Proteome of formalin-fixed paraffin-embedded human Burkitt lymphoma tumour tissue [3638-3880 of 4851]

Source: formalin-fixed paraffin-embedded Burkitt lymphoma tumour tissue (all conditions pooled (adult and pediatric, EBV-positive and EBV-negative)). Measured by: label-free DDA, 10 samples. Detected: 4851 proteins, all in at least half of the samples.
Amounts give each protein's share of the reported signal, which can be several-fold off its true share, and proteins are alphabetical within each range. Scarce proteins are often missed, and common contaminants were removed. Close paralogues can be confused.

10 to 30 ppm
- ACOX3 Peroxisomal acyl-coenzyme A oxidase 3
- ALG5 Dolichyl-phosphate beta-glucosyltransferase
- ALG6 Dolichyl pyrophosphate Man9GlcNAc2 alpha-1,3-glucosyltransferase
- AP1S1 AP-1 complex subunit sigma-1A
- ARID2 AT-rich interactive domain-containing protein 2
- ARL2 ADP-ribosylation factor-like protein 2
- ATAD1 Outer mitochondrial transmembrane helix translocase
- ATG7 Ubiquitin-like modifier-activating enzyme ATG7
- ATP6V1F V-type proton ATPase subunit F
- BCKDHA 2-oxoisovalerate dehydrogenase subunit alpha, mitochondrial
- BID BH3-interacting domain death agonist
- BPGM Bisphosphoglycerate mutase
- BPHL Serine hydrolase BPHL
- C1R Complement C1r subcomponent
- C9orf78 Splicing factor C9orf78
- CASP7 Caspase-7
- CASP8 Caspase-8
- CBX1 Chromobox protein homolog 1
- CCZ1B Vacuolar fusion protein CCZ1 homolog B
- CDH5 Cadherin-5
- CIAO2B Cytosolic iron-sulfur assembly component 2B
- CKMT1A Creatine kinase U-type, mitochondrial
- CLIC2 Chloride intracellular channel protein 2
- CMA1 Chymase
- CNOT6L CCR4-NOT transcription complex subunit 6-like
- COA7 Cytochrome c oxidase assembly factor 7
- COG5 Conserved oligomeric Golgi complex subunit 5
- COL8A1 Collagen alpha-1(VIII) chain
- COMMD5 COMM domain-containing protein 5
- COMMD8 COMM domain-containing protein 8
- COQ8B Atypical kinase COQ8B, mitochondrial
- CXXC1 CXXC-type zinc finger protein 1
- DCUN1D5 DCN1-like protein 5
- DGKA Diacylglycerol kinase alpha
- DGLUCY D-glutamate cyclase, mitochondrial
- DHODH Dihydroorotate dehydrogenase (quinone), mitochondrial
- DNAJC3 DnaJ homolog subfamily C member 3
- DOP1B Protein DOP1B
- DPP9 Dipeptidyl peptidase 9
- DUSP12 Dual specificity protein phosphatase 12
- DUSP3 Dual specificity protein phosphatase 3
- EIF1AX Eukaryotic translation initiation factor 1A, X-chromosomal
- ELMO2 Engulfment and cell motility protein 2
- ENAH Protein enabled homolog
- ERI1 3'-5' exoribonuclease 1
- FARP1 FERM, ARHGEF and pleckstrin domain-containing protein 1
- FRG1 Protein FRG1
- GGCT Gamma-glutamylcyclotransferase
- GIT1 ARF GTPase-activating protein GIT1
- GMNN Geminin
- GPATCH11 G patch domain-containing protein 11
- GTF3C5 General transcription factor 3C polypeptide 5
- HAGH Hydroxyacylglutathione hydrolase, mitochondrial
- HDHD2 Haloacid dehalogenase-like hydrolase domain-containing protein 2
- HSD17B11 Estradiol 17-beta-dehydrogenase 11
- HSD17B8 (3R)-3-hydroxyacyl-CoA dehydrogenase
- ILVBL 2-hydroxyacyl-CoA lyase 2
- IRGQ Immunity-related GTPase family Q protein
- KBTBD8 Kelch repeat and BTB domain-containing protein 8
- KYAT3 Kynurenine--oxoglutarate transaminase 3
- KYNU Kynureninase
- LCMT1 Leucine carboxyl methyltransferase 1
- LCP2 Lymphocyte cytosolic protein 2
- LEO1 RNA polymerase-associated protein LEO1
- LIMS1 LIM and senescent cell antigen-like-containing domain protein 1
- MAEA E3 ubiquitin-protein transferase MAEA
- MAPKAPK2 MAP kinase-activated protein kinase 2
- MED1 Mediator of RNA polymerase II transcription subunit 1
- MIA3 Transport and Golgi organization protein 1 homolog
- MIS18A Protein Mis18-alpha
- MORF4L1 Mortality factor 4-like protein 1
- NAGS N-acetylglutamate synthase, mitochondrial
- NCF2 Neutrophil cytosol factor 2
- NIBAN1 Protein Niban 1
- ORC3 Origin recognition complex subunit 3
- PARVG Gamma-parvin
- PAXBP1 PAX3- and PAX7-binding protein 1
- PAXX Protein PAXX
- PDLIM3 PDZ and LIM domain protein 3
- PEG10 Retrotransposon-derived protein PEG10
- PELO Protein pelota homolog
- PGLYRP2 N-acetylmuramoyl-L-alanine amidase
- PIK3CD Phosphatidylinositol 4,5-bisphosphate 3-kinase catalytic subunit delta isoform
- PIK3R1 Phosphatidylinositol 3-kinase regulatory subunit alpha
- PIN4 Peptidyl-prolyl cis-trans isomerase NIMA-interacting 4
- POLD3 DNA polymerase delta subunit 3
- POLR1E DNA-directed RNA polymerase I subunit RPA49
- POLR2D DNA-directed RNA polymerase II subunit RPB4
- POLR2L DNA-directed RNA polymerases I, II, and III subunit RPABC5
- PPIE Peptidyl-prolyl cis-trans isomerase E
- PRDM10 PR domain zinc finger protein 10
- PRKAB1 5'-AMP-activated protein kinase subunit beta-1
- PYCR3 Pyrroline-5-carboxylate reductase 3
- PYHIN1 Pyrin and HIN domain-containing protein 1
- RAB30 Ras-related protein Rab-30
- RAB31 Ras-related protein Rab-31
- RABL3 Rab-like protein 3
- RAPGEF6 Rap guanine nucleotide exchange factor 6
- RBM19 Probable RNA-binding protein 19
- RBM7 RNA-binding protein 7
- RCOR1 REST corepressor 1
- RMDN3 Regulator of microtubule dynamics protein 3
- RNASE2 Non-secretory ribonuclease
- SAA1 Serum amyloid A-1 protein
- SCYL1 N-terminal kinase-like protein
- SCYL2 SCY1-like protein 2
- SDCBP Syntenin-1
- SDF2L1 Stromal cell-derived factor 2-like protein 1
- SHKBP1 SH3KBP1-binding protein 1
- SHPRH E3 ubiquitin-protein ligase SHPRH
- SPTLC2 Serine palmitoyltransferase 2
- STEEP1 STING ER exit protein
- SVIL Supervillin
- TARBP2 RISC-loading complex subunit TARBP2
- TMEM160 Transmembrane protein 160
- TOR1A Torsin-1A
- TTI1 TELO2-interacting protein 1 homolog
- TTI2 TELO2-interacting protein 2
- UBE2D1 Ubiquitin-conjugating enzyme E2 D1
- VPS45 Vacuolar protein sorting-associated protein 45
- WASHC3 WASH complex subunit 3
- WDR26 WD repeat-containing protein 26
- WDR55 WD repeat-containing protein 55
- YARS2 Tyrosine--tRNA ligase, mitochondrial
- ZCCHC8 Zinc finger CCHC domain-containing protein 8
- ZMYM2 Zinc finger MYM-type protein 2

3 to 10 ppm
- APOBR Apolipoprotein B receptor
- ASCC2 Activating signal cointegrator 1 complex subunit 2
- ATL2 Atlastin-2
- ATP6AP1 V-type proton ATPase subunit S1
- BANK1 B-cell scaffold protein with ankyrin repeats
- BCL7A B-cell CLL/lymphoma 7 protein family member A
- BUD23 18S rRNA (guanine-N(7))-methyltransferase
- CCDC88C Protein Daple
- CD8A T-cell surface glycoprotein CD8 alpha chain
- CFDP1 Craniofacial development protein 1
- CFI Complement factor I
- COA3 Cytochrome c oxidase assembly factor 3 homolog, mitochondrial
- CPNE2 Copine-2
- CRK Adapter molecule crk
- CRTAP Cartilage-associated protein
- CSRP2 Cysteine and glycine-rich protein 2
- DNAJC17 DnaJ homolog subfamily C member 17
- E2F4 Transcription factor E2F4
- EBP 3-beta-hydroxysteroid-Delta(8),Delta(7)-isomerase
- ECM1 Extracellular matrix protein 1
- EIF4EBP1 Eukaryotic translation initiation factor 4E-binding protein 1
- EMC2 ER membrane protein complex subunit 2
- ERC1 ELKS/Rab6-interacting/CAST family member 1
- ETFDH Electron transfer flavoprotein-ubiquinone oxidoreductase, mitochondrial
- FAM50A Protein FAM50A
- FGD3 FYVE, RhoGEF and PH domain-containing protein 3
- FIBP Acidic fibroblast growth factor intracellular-binding protein
- FOXK2 Forkhead box protein K2
- FOXP1 Forkhead box protein P1
- GBA1 Lysosomal acid glucosylceramidase
- GEMIN7 Gem-associated protein 7
- GIMAP5 GTPase IMAP family member 5
- GIMAP8 GTPase IMAP family member 8
- GTF2H2 General transcription factor IIH subunit 2
- HCCS Holocytochrome c-type synthase
- ITGA2B Integrin alpha-IIb
- KDSR 3-ketodihydrosphingosine reductase
- KIF14 Kinesin-like protein KIF14
- LAMTOR2 Ragulator complex protein LAMTOR2
- LBP Lipopolysaccharide-binding protein
- LGALS4 Galectin-4
- LRRC58 Leucine-rich repeat-containing protein 58
- LXN Latexin
- MAGED2 Melanoma-associated antigen D2
- MAOB Amine oxidase [flavin-containing] B
- MAP7D3 MAP7 domain-containing protein 3
- MAPK13 Mitogen-activated protein kinase 13
- MBOAT7 Membrane-bound acylglycerophosphatidylinositol O-acyltransferase MBOAT7
- MED14 Mediator of RNA polymerase II transcription subunit 14
- MFGE8 Lactadherin
- MIOS GATOR2 complex protein MIOS
- MRM3 rRNA methyltransferase 3, mitochondrial
- MRPS30 Large ribosomal subunit protein mL65
- MRPS9 Small ribosomal subunit protein uS9m
- MTF2 Metal-response element-binding transcription factor 2
- NACC1 Nucleus accumbens-associated protein 1
- NDUFB7 NADH dehydrogenase [ubiquinone] 1 beta subcomplex subunit 7
- NFS1 Cysteine desulfurase
- NRM Nurim
- PCYOX1 Prenylcysteine oxidase 1
- PCYOX1L Prenylcysteine oxidase 1-like
- POLR2G DNA-directed RNA polymerase II subunit RPB7
- PPIP5K2 Inositol hexakisphosphate and diphosphoinositol-pentakisphosphate kinase 2
- PPP4R2 Serine/threonine-protein phosphatase 4 regulatory subunit 2
- PREX1 Phosphatidylinositol 3,4,5-trisphosphate-dependent Rac exchanger 1 protein
- PRKAG1 5'-AMP-activated protein kinase subunit gamma-1
- PRORP Mitochondrial ribonuclease P catalytic subunit
- PTDSS1 Phosphatidylserine synthase 1
- PTPN18 Tyrosine-protein phosphatase non-receptor type 18
- PTPRJ Receptor-type tyrosine-protein phosphatase eta
- RAB32 Ras-related protein Rab-32
- RABIF Guanine nucleotide exchange factor MSS4
- RBM33 RNA-binding protein 33
- RHOB Rho-related GTP-binding protein RhoB
- RMI2 RecQ-mediated genome instability protein 2
- RMND5A E3 ubiquitin-protein transferase RMND5A
- RNF113A E3 ubiquitin-protein ligase RNF113A
- RRP36 Ribosomal RNA processing protein 36 homolog
- RRP7A Ribosomal RNA-processing protein 7 homolog A
- RTN2 Reticulon-2
- S100P Protein S100-P
- SEC14L1 SEC14-like protein 1
- SENP3 Sentrin-specific protease 3
- SIRT5 NAD-dependent protein deacylase sirtuin-5, mitochondrial
- SIRT6 NAD-dependent protein deacylase sirtuin-6
- SMARCA2 SWI/SNF-related matrix-associated actin-dependent regulator of chromatin subfamily A member 2
- SMYD5 Protein-lysine N-trimethyltransferase SMYD5
- SORBS2 Sorbin and SH3 domain-containing protein 2
- SP3 Transcription factor Sp3
- SPAG7 Sperm-associated antigen 7
- SPG21 Maspardin
- SSR3 Translocon-associated protein subunit gamma
- SUMO2 Small ubiquitin-related modifier 2
- SUPT4H1 Transcription elongation factor SPT4
- SUV39H1 Histone-lysine N-methyltransferase SUV39H1
- TAF6 Transcription initiation factor TFIID subunit 6
- TANK TRAF family member-associated NF-kappa-B activator
- TBC1D10B TBC1 domain family member 10B
- TCF25 Ribosome quality control complex subunit TCF25
- TLK1 Serine/threonine-protein kinase tousled-like 1
- TMED8 Protein TMED8
- TOE1 Target of EGR1 protein 1
- TSSC4 U5 small nuclear ribonucleoprotein TSSC4
- UAP1L1 UDP-N-acetylhexosamine pyrophosphorylase-like protein 1
- UBASH3B Ubiquitin-associated and SH3 domain-containing protein B
- UBE2Z Ubiquitin-conjugating enzyme E2 Z
- USP8 Ubiquitin carboxyl-terminal hydrolase 8
- VMA21 Vacuolar ATPase assembly integral membrane protein VMA21
- VRK3 Serine/threonine-protein kinase VRK3
- WAC WW domain-containing adapter protein with coiled-coil
- WDR44 WD repeat-containing protein 44
- XPNPEP3 Xaa-Pro aminopeptidase 3
- YEATS4 YEATS domain-containing protein 4
- YJU2 Splicing factor YJU2
- YME1L1 ATP-dependent zinc metalloprotease YME1L1
- ZAP70 Tyrosine-protein kinase ZAP-70
- ZNHIT6 Box C/D snoRNA protein 1